# TGGT1_217570, ribosomal protein RPS27 in Toxoplasma gondii [S7WHM0]

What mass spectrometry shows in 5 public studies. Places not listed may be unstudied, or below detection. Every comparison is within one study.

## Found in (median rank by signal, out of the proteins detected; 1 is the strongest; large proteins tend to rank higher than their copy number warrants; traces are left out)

• tachyzoites  no. 490 of 4400 (3 studies, 440 to 910)
• cultured cells  no. 750 of 2600 (1 study)

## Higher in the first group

• Toxoplasma gondii infection vs uninfected [cultured human cells]: quantified only in infected (n=6)